**groEL, Chaperonin GroEL in Campylobacter jejuni [O69289]**

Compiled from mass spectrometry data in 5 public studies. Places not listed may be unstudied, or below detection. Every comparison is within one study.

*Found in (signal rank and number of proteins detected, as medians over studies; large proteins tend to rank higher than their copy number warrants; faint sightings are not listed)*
cultured cells — #9 of 1100 (3 studies, 1 to 17)
cultured cells (Campylobacter jejuni with Lactococcus lactis) — #4 of 170 (1 study)

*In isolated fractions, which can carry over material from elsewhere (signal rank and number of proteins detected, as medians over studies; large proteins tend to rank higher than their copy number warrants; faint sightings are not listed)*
cultured cells, periplasm — #27 of 330 (1 study)